## Insulin-stimulated phosphoproteome of mouse 3T3-L1 adipocytes after chronic insulin exposure [1-254 of 2801]

3T3-L1 cells are a mouse fibroblast line that can be differentiated in culture into insulin-responsive fat cells. Here adipocytes were first made insulin resistant by prolonged exposure to insulin, a cell model of hyperinsulinaemia. They were then serum-starved and given 100 nM insulin for 10 minutes. Phosphopeptides were enriched and compared with control adipocytes that received the same acute insulin stimulus.

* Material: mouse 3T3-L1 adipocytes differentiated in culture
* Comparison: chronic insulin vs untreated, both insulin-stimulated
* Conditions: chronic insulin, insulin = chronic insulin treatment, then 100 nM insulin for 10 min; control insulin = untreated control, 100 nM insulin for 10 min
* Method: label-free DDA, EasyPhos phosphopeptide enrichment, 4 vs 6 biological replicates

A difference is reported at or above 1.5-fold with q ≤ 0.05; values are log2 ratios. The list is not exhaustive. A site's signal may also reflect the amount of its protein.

Of 15972 phosphorylation sites tested, 1197 were higher and 1604 lower in “chronic insulin, insulin” than in “control insulin”.

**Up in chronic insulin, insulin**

| Symbol | Residue | Protein id | Protein | Log2 ratio |
| --- | --- | --- | --- | --- |
| Fam117b | S399 | Q3U3E2 | Protein FAM117B | +3.9 |
| Clip2 | S203 | Q9Z0H8 | CAP-Gly domain-containing linker protein 2 | +3.8 |
| Pkd2 | S164 | O35245 | Polycystin-2 | +3.8 |
| Fosl1 | S193 | P48755 | Fos-related antigen 1 | +3.8 |
| Prkag2 | T142 | Q91WG5 | 5'-AMP-activated protein kinase subunit gamma-2 | +3.8 |
| Tgoln2 | S277 | Q62314 | Trans-Golgi network integral membrane protein 2 | +3.5 |
| Fosl2 | S19 | P47930 | Fos-related antigen 2 | +3.5 |
| Bcl9l | S984 | Q67FY2 | B-cell CLL/lymphoma 9-like protein | +3.4 |
| Fosl1 | S16 | P48755 | Fos-related antigen 1 | +3.1 |
| Snx10 | S175 | Q9CWT3 | Sorting nexin-10 | +3.1 |
| Snx10 | S183 | Q9CWT3 | Sorting nexin-10 | +3.1 |
| Nav3 | S1193 | Q80TN7 | Neuron navigator 3 | +2.9 |
| Gripap1 | S630 | Q8VD04 | GRIP1-associated protein 1 | +2.9 |
| Foxk2 | S423 | Q3UCQ1 | Forkhead box protein K2 | +2.9 |
| Akap12 | S36 | Q9WTQ5 | A-kinase anchor protein 12 | +2.9 |
| Map1a | S1900 | Q9QYR6 | Microtubule-associated protein 1A | +2.8 |
| Cdk12 | Y294 | Q14AX6 | Cyclin-dependent kinase 12 | +2.8 |
| Jcad | T999 | Q5DTX6 | Junctional cadherin 5-associated protein | +2.8 |
| Sorbs1 | T51 | Q62417 | Sorbin and SH3 domain-containing protein 1 | +2.8 |
| Cherp | S837 | Q8CGZ0 | Calcium homeostasis endoplasmic reticulum protein | +2.8 |
| Fam117b | S10 | Q3U3E2 | Protein FAM117B | +2.7 |
| Triobp | S841 | Q99KW3 | TRIO and F-actin-binding protein | +2.7 |
| Sec16a | S583 | E9QAT4 | Protein transport protein Sec16A | +2.7 |
| Gja1 | S364 | P23242 | Gap junction alpha-1 protein | +2.7 |
| Nufip2 | T221 | Q5F2E7 | FMR1-interacting protein NUFIP2 | +2.6 |
| Adipor2 | T14 | Q8BQS5 | Adiponectin receptor protein 2 | +2.6 |
| Rnf217 | S27 | D3YYI7 | E3 ubiquitin-protein ligase RNF217 | +2.5 |
| Pcm1 | S538 | Q9R0L6 | Pericentriolar material 1 protein | +2.5 |
| Tns1 | T570 | E9Q0S6 | Tensin-1 | +2.5 |
| Slc38a2 | Y20 | Q8CFE6 | Sodium-coupled neutral amino acid symporter 2 | +2.4 |
| Gripap1 | S631 | Q8VD04 | GRIP1-associated protein 1 | +2.4 |
| Jcad | T1001 | Q5DTX6 | Junctional cadherin 5-associated protein | +2.4 |
| Hmgn3 | S6 | Q9DCB1 | High mobility group nucleosome-binding domain-containing protein 3 | +2.4 |
| Cgnl1 | S203 | Q6AW69 | Cingulin-like protein 1 | +2.4 |
| Layn | S286 | Q8C351 | Layilin | +2.4 |
| Fosl2 | S120 | P47930 | Fos-related antigen 2 | +2.4 |
| Ube2o | S93 | Q6ZPJ3 | (E3-independent) E2 ubiquitin-conjugating enzyme UBE2O | +2.3 |
| Bcl9l | S931 | Q67FY2 | B-cell CLL/lymphoma 9-like protein | +2.3 |
| Peg10 | S8 | Q7TN75 | Retrotransposon-derived protein PEG10 | +2.3 |
| Slc38a2 | S21 | Q8CFE6 | Sodium-coupled neutral amino acid symporter 2 | +2.3 |
| Slain2 | S350 | Q8CI08 | SLAIN motif-containing protein 2 | +2.3 |
| Triobp | S555 | Q99KW3 | TRIO and F-actin-binding protein | +2.3 |
| Edc4 | S796 | Q3UJB9 | Enhancer of mRNA-decapping protein 4 | +2.3 |
| Amotl2 | T593 | Q8K371 | Angiomotin-like protein 2 | +2.3 |
| MGI:1921461 | T971 | Q3TEI4 | Uncharacterized protein C15orf39 homolog | +2.3 |
| Trex1 | S261 | Q91XB0 | Three-prime repair exonuclease 1 | +2.3 |
| Map1a | S2233 | Q9QYR6 | Microtubule-associated protein 1A | +2.3 |
| Fosl2 | S200 | P47930 | Fos-related antigen 2 | +2.2 |
| Cic | S2284 | Q924A2 | Protein capicua homolog | +2.2 |
| Dlc1 | S438 | Q9R0Z9 | Rho GTPase-activating protein 7 | +2.2 |
| Tnks1bp1 | S1370 | P58871 | 182 kDa tankyrase-1-binding protein | +2.2 |
| Phactr4 | T134 | Q501J7 | Phosphatase and actin regulator 4 | +2.2 |
| Klf4 | S255 | Q60793 | Krueppel-like factor 4 | +2.2 |
| Palm | T141 and/or T145 | Q9Z0P4 | Paralemmin-1 | +2.2 |
| Cgnl1 | S199 | Q6AW69 | Cingulin-like protein 1 | +2.1 |
| Tcea1 | S96 | P10711 | Transcription elongation factor A protein 1 | +2.1 |
| Utp14b | S554 | Q6EJB6 | U3 small nucleolar RNA-associated protein 14 homolog B | +2.1 |
| Agfg1 | T177 | Q8K2K6 | Arf-GAP domain and FG repeat-containing protein 1 | +2.1 |
| Tnks1bp1 | S236 | P58871 | 182 kDa tankyrase-1-binding protein | +2.1 |
| Ube2o | S94 | Q6ZPJ3 | (E3-independent) E2 ubiquitin-conjugating enzyme UBE2O | +2.1 |
| Foxc2 | T229 | Q61850 | Forkhead box protein C2 | +2.1 |
| Tsc22d4 | T57 | Q9EQN3 | TSC22 domain family protein 4 | +2.1 |
| Lemd2 | S509 | Q6DVA0 | LEM domain-containing protein 2 | +2.1 |
| Enah | S354 | Q03173 | Protein enabled homolog | +2.1 |
| Jcad | S1248 | Q5DTX6 | Junctional cadherin 5-associated protein | +2.1 |
| Irf2bpl | S204 | Q8K3X4 | Probable E3 ubiquitin-protein ligase IRF2BPL | +2.0 |
| Bcl7b | T173 | Q921K9 | B-cell CLL/lymphoma 7 protein family member B | +2.0 |
| Cgnl1 | S257 | Q6AW69 | Cingulin-like protein 1 | +2.0 |
| Trps1 | Y1080 | Q925H1 | Zinc finger transcription factor Trps1 | +2.0 |
| Fam117b | S302 | Q3U3E2 | Protein FAM117B | +2.0 |
| Bcl9l | S988 | Q67FY2 | B-cell CLL/lymphoma 9-like protein | +2.0 |
| Irf2bpl | T203 | Q8K3X4 | Probable E3 ubiquitin-protein ligase IRF2BPL | +2.0 |
| Nab2 | S6 | Q61127 | NGFI-A-binding protein 2 | +2.0 |
| Cgnl1 | S262 | Q6AW69 | Cingulin-like protein 1 | +2.0 |
| Hmox1 | S229 | P14901 | Heme oxygenase 1 | +2.0 |
| Stim1 | T665 | P70302 | Stromal interaction molecule 1 | +2.0 |
| Ostf1 | S214 | Q62422 | Osteoclast-stimulating factor 1 | +2.0 |
| Arfip2 | S76 | Q8K221 | Arfaptin-2 | +2.0 |
| Irf2bp2 | T387 | E9Q1P8 | Interferon regulatory factor 2-binding protein 2 | +2.0 |
| Slc33a1 | S16 | Q99J27 | Acetyl-coenzyme A transporter 1 | +2.0 |
| Tax1bp1 | T131 | Q3UKC1 | Tax1-binding protein 1 homolog | +2.0 |
| Mcm2 | S12 | P97310 | DNA replication licensing factor MCM2 | +2.0 |
| Triobp | S908 | Q99KW3 | TRIO and F-actin-binding protein | +2.0 |
| Triobp | S900 | Q99KW3 | TRIO and F-actin-binding protein | +2.0 |
| Ndrg1 | S326 | Q62433 | Protein NDRG1 | +1.9 |
| Ahnak | T3094 | E9Q616 | AHNAK nucleoprotein | +1.9 |
| Sec16a | T580 | E9QAT4 | Protein transport protein Sec16A | +1.9 |
| Ogfr | T610 | Q99PG2 | Opioid growth factor receptor | +1.9 |
| Irf2bp2 | S443 | E9Q1P8 | Interferon regulatory factor 2-binding protein 2 | +1.9 |
| MGI:2138299 | S189 | Q922M7 | Ashwin | +1.9 |
| Tmf1 | S315 | B9EKI3 | TATA element modulatory factor | +1.9 |
| Ahnak | S5555 | E9Q616 | AHNAK nucleoprotein | +1.9 |
| Arid4a | S159 | F8VPQ2 | AT-rich interactive domain-containing protein 4A | +1.9 |
| Epb41l1 | T732 | Q9Z2H5 | Band 4.1-like protein 1 | +1.9 |
| Jcad | S1245 | Q5DTX6 | Junctional cadherin 5-associated protein | +1.9 |
| Ahcyl1 | Y81 | Q80SW1 | S-adenosylhomocysteine hydrolase-like protein 1 | +1.9 |
| Jcad | S768 | Q5DTX6 | Junctional cadherin 5-associated protein | +1.9 |
| Map1a | T1633 | Q9QYR6 | Microtubule-associated protein 1A | +1.9 |
| Lrrfip1 | S547 | Q3UZ39 | Leucine-rich repeat flightless-interacting protein 1 | +1.9 |
| Vcan | S1322 | Q62059 | Versican core protein | +1.9 |
| Jcad | S756 | Q5DTX6 | Junctional cadherin 5-associated protein | +1.9 |
| Pacsin2 | Y361 | Q9WVE8 | Protein kinase C and casein kinase substrate in neurons protein 2 | +1.9 |
| Jcad | S941 | Q5DTX6 | Junctional cadherin 5-associated protein | +1.9 |
| Nckap5l | S489 | Q6GQX2 | Nck-associated protein 5-like | +1.9 |
| Jcad | S954 | Q5DTX6 | Junctional cadherin 5-associated protein | +1.8 |
| Vcan | S1324 | Q62059 | Versican core protein | +1.8 |
| Tcea1 | S97 | P10711 | Transcription elongation factor A protein 1 | +1.8 |
| Lmna | S619 | P48678 | Prelamin-A/C | +1.8 |
| Zfp36l2 | S416 | P23949 | mRNA decay activator protein ZFP36L2 | +1.8 |
| Kif5b | S412 | Q61768 | Kinesin-1 heavy chain | +1.8 |
| Tfe3 | S550 | Q64092 | Transcription factor E3 | +1.8 |
| Fam117b | S444 | Q3U3E2 | Protein FAM117B | +1.8 |
| Prrc2a | Y1092 | Q7TSC1 | Protein PRRC2A | +1.8 |
| Apc | S2533 and/or S2535 | Q61315 | Adenomatous polyposis coli protein | +1.8 |
| Nav3 | S1192 | Q80TN7 | Neuron navigator 3 | +1.8 |
| Prrx1 | S72 | P63013 | Paired mesoderm homeobox protein 1 | +1.8 |
| Palm | S244 | Q9Z0P4 | Paralemmin-1 | +1.8 |
| Amotl1 | S918 | Q9D4H4 | Angiomotin-like protein 1 | +1.8 |
| Lzts2 | S296 | Q91YU6 | Leucine zipper putative tumor suppressor 2 | +1.8 |
| Enah | T721 | Q03173 | Protein enabled homolog | +1.8 |
| Fth1 | S7 | P09528 | Ferritin heavy chain | +1.8 |
| Synpo | S218 | Q8CC35 | Synaptopodin | +1.7 |
| Bcl9l | S923 | Q67FY2 | B-cell CLL/lymphoma 9-like protein | +1.7 |
| Ahnak | S5393 | E9Q616 | AHNAK nucleoprotein | +1.7 |
| Map1a | T2624 | Q9QYR6 | Microtubule-associated protein 1A | +1.7 |
| Pgm1 | S117 | Q9D0F9 | Phosphoglucomutase-1 | +1.7 |
| Ubap2l | S491 | Q80X50 | Ubiquitin-associated protein 2-like | +1.7 |

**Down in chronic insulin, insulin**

| Gene name | Residue | Protein id | Protein | Log2 ratio |
| --- | --- | --- | --- | --- |
| Senp2 | T35 | Q91ZX6 | Sentrin-specific protease 2 | -5.9 |
| Pfkfb3 | S507 | A7UAK5 | 6-phosphofructo-2-kinase/fructose-2, 6-biphosphatase 3 splice variant 2 | -5.8 |
| Irs1 | S632 | P35569 | Insulin receptor substrate 1 | -5.7 |
| Cluap1 | S326 | Q8R3P7 | Clusterin-associated protein 1 | -5.1 |
| Syne2 | S4188 | Q6ZWQ0 | Nesprin-2 | -4.9 |
| Htt | S623 | P42859 | Huntingtin | -4.9 |
| Tbc1d5 | S582 | Q80XQ2 | TBC1 domain family member 5 | -4.8 |
| Wdr33 | S1213 | Q8K4P0 | pre-mRNA 3' end processing protein WDR33 | -4.7 |
| Plekhm1 | S433 | Q7TSI1 | Pleckstrin homology domain-containing family M member 1 | -4.6 |
| Pfkfb3 | S496 | A7UAK5 | 6-phosphofructo-2-kinase/fructose-2, 6-biphosphatase 3 splice variant 2 | -4.4 |
| Sun2 | S12 | Q8BJS4 | SUN domain-containing protein 2 | -4.3 |
| Rhbdf2 | S293 | Q80WQ6 | Inactive rhomboid protein 2 | -4.3 |
| Tbc1d2b | S475 | Q3U0J8 | TBC1 domain family member 2B | -4.2 |
| Mbd5 | S238 | B1AYB6 | Methyl-CpG-binding domain protein 5 | -4.2 |
| Tbc1d5 | S546 | Q80XQ2 | TBC1 domain family member 5 | -4.1 |
| Ahctf1 | S1930 | Q8CJF7 | Protein ELYS | -4.1 |
| Senp7 | S47 | Q8BUH8 | Sentrin-specific protease 7 | -4.1 |
| Akt2 | Y456 | Q60823 | RAC-beta serine/threonine-protein kinase | -4.1 |
| Bod1l | S1470 | E9Q6J5 | Biorientation of chromosomes in cell division protein 1-like 1 | -4.0 |
| Pcif1 | T150 | P59114 | mRNA (2'-O-methyladenosine-N(6)-)-methyltransferase | -4.0 |
| Bod1l | S236 | E9Q6J5 | Biorientation of chromosomes in cell division protein 1-like 1 | -4.0 |
| Mapk3 | T208 | Q63844 | Mitogen-activated protein kinase 3 | -3.9 |
| Tnks1bp1 | T1025 | P58871 | 182 kDa tankyrase-1-binding protein | -3.9 |
| Dmxl1 | Y1252 | Q6PNC0 | DmX-like protein 1 | -3.9 |
| Cmtr1 | T29 | Q9DBC3 | Cap-specific mRNA (nucleoside-2'-O-)-methyltransferase 1 | -3.9 |
| Tmod3 | S71 | Q9JHJ0 | Tropomodulin-3 | -3.9 |
| Phf2 | S701 | Q9WTU0 | Lysine-specific demethylase PHF2 | -3.9 |
| Raver1 | S499 | Q9CW46 | Ribonucleoprotein PTB-binding 1 | -3.8 |
| Cdkn2aip | S124 | Q8BI72 | CDKN2A-interacting protein | -3.8 |
| Rab3d | S10 | P35276 | Ras-related protein Rab-3D | -3.8 |
| Mapk3 | T203 | Q63844 | Mitogen-activated protein kinase 3 | -3.7 |
| Caap1 | S68 | Q8VDY9 | Caspase activity and apoptosis inhibitor 1 | -3.7 |
| Spag7 | S219 | Q7TNE3 | Sperm-associated antigen 7 | -3.7 |
| Sin3a | S431 | Q60520 | Paired amphipathic helix protein Sin3a | -3.6 |
| Glyr1 | S130 | Q922P9 | Cytokine-like nuclear factor N-PAC | -3.6 |
| Arhgap35 | S589 | Q91YM2 | Rho GTPase-activating protein 35 | -3.6 |
| Nop2 | S59 | Q922K7 | 28S rRNA (cytosine-C(5))-methyltransferase | -3.5 |
| Aak1 | S844 | Q3UHJ0 | AP2-associated protein kinase 1 | -3.5 |
| Adnp | S408 | Q9Z103 | Activity-dependent neuroprotector homeobox protein | -3.5 |
| Pnpla2 | S468 | Q8BJ56 | Patatin-like phospholipase domain-containing protein 2 | -3.5 |
| Dock1 | T1767 | Q8BUR4 | Dedicator of cytokinesis protein 1 | -3.5 |
| Sik2 | T484 | Q8CFH6 | Serine/threonine-protein kinase SIK2 | -3.5 |
| Sos1 | S1127 | Q62245 | Son of sevenless homolog 1 | -3.5 |
| Iws1 | S666 | Q8C1D8 | Protein IWS1 homolog | -3.5 |
| Rprd2 | S1117 | Q6NXI6 | Regulation of nuclear pre-mRNA domain-containing protein 2 | -3.5 |
| Scrib | T955 | Q80U72 | Protein scribble homolog | -3.4 |
| Spag7 | S202 | Q7TNE3 | Sperm-associated antigen 7 | -3.4 |
| Tbc1d2 | T187 | B1AVH7 | TBC1 domain family member 2A | -3.4 |
| Atxn1 | S62 | P54254 | Ataxin-1 | -3.4 |
| Raph1 | S861 | F2Z3U3 | Ras association (RalGDS/AF-6) and pleckstrin homology domains 1 | -3.4 |
| Rfx1 | T168 | P48377 | MHC class II regulatory factor RFX1 | -3.4 |
| Cux1 | S1467 | P53564 | Homeobox protein cut-like 1 | -3.4 |
| Add3 | T11 | Q9QYB5 | Gamma-adducin | -3.3 |
| Phrf1 | T1040 | A6H619 | PHD and RING finger domain-containing protein 1 | -3.3 |
| Rfx5 | S535 and/or S538 | Q9JL61 | DNA-binding protein Rfx5 | -3.3 |
| Arhgap29 | S1148 | Q8CGF1 | Rho GTPase-activating protein 29 | -3.3 |
| Wbp11 | S600 | Q923D5 | WW domain-binding protein 11 | -3.3 |
| Amfr | S542 | Q9R049 | E3 ubiquitin-protein ligase AMFR | -3.2 |
| Hps1 | S282 | O08983 | BLOC-3 complex member HPS1 | -3.2 |
| Akt2 | S478 | Q60823 | RAC-beta serine/threonine-protein kinase | -3.2 |
| Caap1 | S74 | Q8VDY9 | Caspase activity and apoptosis inhibitor 1 | -3.2 |
| Sbno1 | S687 | Q689Z5 | Protein strawberry notch homolog 1 | -3.2 |
| Zdhhc5 | Y396 | Q8VDZ4 | Palmitoyltransferase ZDHHC5 | -3.2 |
| Mlxipl | S614 | Q99MZ3 | Carbohydrate-responsive element-binding protein | -3.2 |
| Pom121 | S116 | Q8K3Z9 | Nuclear envelope pore membrane protein POM 121 | -3.2 |
| Zdhhc5 | S395 | Q8VDZ4 | Palmitoyltransferase ZDHHC5 | -3.2 |
| Tbc1d10b | S693 | Q8BHL3 | TBC1 domain family member 10B | -3.2 |
| Hdgf | S107 | P51859 | Hepatoma-derived growth factor | -3.2 |
| Lnpk | S194 | Q7TQ95 | Endoplasmic reticulum junction formation protein lunapark | -3.1 |
| Irs1 | S272 | P35569 | Insulin receptor substrate 1 | -3.1 |
| Irs1 | S276 | P35569 | Insulin receptor substrate 1 | -3.1 |
| Rps6ka4 | S347 | Q9Z2B9 | Ribosomal protein S6 kinase alpha-4 | -3.1 |
| Rpp30 | S251 | O88796 | Ribonuclease P protein subunit p30 | -3.1 |
| Myo10 | S961 | F8VQB6 | Unconventional myosin-X | -3.1 |
| Ccar2 | S124 | Q8VDP4 | Cell cycle and apoptosis regulator protein 2 | -3.1 |
| Nfix | S265 | P70257 | Nuclear factor 1 X-type | -3.0 |
| Svil | S248 | Q8K4L3 | Supervillin | -3.0 |
| Anapc1 | S343 | P53995 | Anaphase-promoting complex subunit 1 | -3.0 |
| Fam120c | S436 | Q8C3F2 | Constitutive coactivator of PPAR-gamma-like protein 2 | -3.0 |
| Nfia | S303 | Q02780 | Nuclear factor 1 A-type | -3.0 |
| Nifk | S270 | Q91VE6 | MKI67 FHA domain-interacting nucleolar phosphoprotein | -3.0 |
| Tbc1d4 | S758 | Q8BYJ6 | TBC1 domain family member 4 | -3.0 |
| Ahctf1 | S1928 | Q8CJF7 | Protein ELYS | -3.0 |
| Nek9 | T333 | Q8K1R7 | Serine/threonine-protein kinase Nek9 | -2.9 |
| Cacng7 | S273 | P62956 | Voltage-dependent calcium channel gamma-7 subunit | -2.9 |
| Wfs1 | S11 | P56695 | Wolframin | -2.9 |
| Dab2ip | S995 | Q3UHC7 | Disabled homolog 2-interacting protein | -2.9 |
| Mast2 | S149 | Q60592 | Microtubule-associated serine/threonine-protein kinase 2 | -2.9 |
| Cmtm4 | T208 | Q8CJ61 | CKLF-like MARVEL transmembrane domain-containing protein 4 | -2.9 |
| Rhbdf2 | S298 | Q80WQ6 | Inactive rhomboid protein 2 | -2.9 |
| Rhbdf2 | S295 | Q80WQ6 | Inactive rhomboid protein 2 | -2.9 |
| Nup188 | S1727 | Q6ZQH8 | Nucleoporin NUP188 | -2.9 |
| Rab3gap1 | T535 | Q80UJ7 | Rab3 GTPase-activating protein catalytic subunit | -2.9 |
| Ctps2 | S571 | P70303 | CTP synthase 2 | -2.9 |
| Irf2bp2 | T375 | E9Q1P8 | Interferon regulatory factor 2-binding protein 2 | -2.8 |
| Srrm2 | S1475 | Q8BTI8 | Serine/arginine repetitive matrix protein 2 | -2.8 |
| Atxn1l | S282 | P0C7T6 | Ataxin-1-like | -2.8 |
| Mapk1 | T183 | P63085 | Mitogen-activated protein kinase 1 | -2.8 |
| H2ax | S137 and/or S140 | P27661 | Histone H2AX | -2.8 |
| Mapk1 | T188 | P63085 | Mitogen-activated protein kinase 1 | -2.8 |
| Pdzd2 | S2195 | E9Q1M1 | PDZ domain-containing protein 2 | -2.8 |
| Dmxl1 | T1256 | Q6PNC0 | DmX-like protein 1 | -2.8 |
| Wfs1 | S9 | P56695 | Wolframin | -2.8 |
| Sik2 | S358 | Q8CFH6 | Serine/threonine-protein kinase SIK2 | -2.8 |
| Kif21a | S855 | Q9QXL2 | Kinesin-like protein KIF21A | -2.8 |
| Itsn1 | T970 | Q9Z0R4 | Intersectin-1 | -2.8 |
| Eef2 | T57 and/or T59 | P58252 | Elongation factor 2 | -2.8 |
| Lin9 | S65 | Q8C735 | Protein lin-9 homolog | -2.8 |
| Washc2 | T833 | Q6PGL7 | WASH complex subunit 2 | -2.8 |
| Plekhg3 | S1136 | Q4VAC9 | Pleckstrin homology domain-containing family G member 3 | -2.8 |
| Pbrm1 | S353 | Q8BSQ9 | Protein polybromo-1 | -2.8 |
| U2surp | S244 | Q6NV83 | U2 snRNP-associated SURP motif-containing protein | -2.8 |
| Wdr33 | S999 | Q8K4P0 | pre-mRNA 3' end processing protein WDR33 | -2.8 |
| Pxn | S89 | Q8VI36 | Paxillin | -2.8 |
| Rreb1 | S42 | Q3UH06 | Ras-responsive element-binding protein 1 | -2.8 |
| Marf1 | S65 | Q8BJ34 | Meiosis regulator and mRNA stability factor 1 | -2.8 |
| Zeb1 | S1000 | Q64318 | Zinc finger E-box-binding homeobox 1 | -2.8 |
| Deptor | S265 | Q570Y9 | DEP domain-containing mTOR-interacting protein | -2.8 |
| Tra2a | S237 | Q6PFR5 | Transformer-2 protein homolog alpha | -2.8 |
| Araf | S186 | P04627 | Serine/threonine-protein kinase A-Raf | -2.8 |
| Araf | T181 | P04627 | Serine/threonine-protein kinase A-Raf | -2.8 |
| Fxr1 | T520 | Q61584 | RNA-binding protein FXR1 | -2.8 |
| Phf2 | S622 | Q9WTU0 | Lysine-specific demethylase PHF2 | -2.8 |
| Nop56 | S554 | Q9D6Z1 | Nucleolar protein 56 | -2.8 |
| Acaca | S5 | Q5SWU9 | Acetyl-CoA carboxylase 1 | -2.8 |
| Nfia | S396 | Q02780 | Nuclear factor 1 A-type | -2.8 |
| Phka2 | S735 | Q8BWJ3 | Phosphorylase b kinase regulatory subunit alpha, liver isoform | -2.7 |

Several canonical insulin-pathway sites are lower, including Irs1 S632, Akt2 Y456, Mapk3 T208 and Tbc1d4 S595, which fits a blunted acute insulin response. Among the higher sites are Fosl1 S16 and S193 and Fosl2 S19. Very large fold changes usually mean the site was barely detected in one group.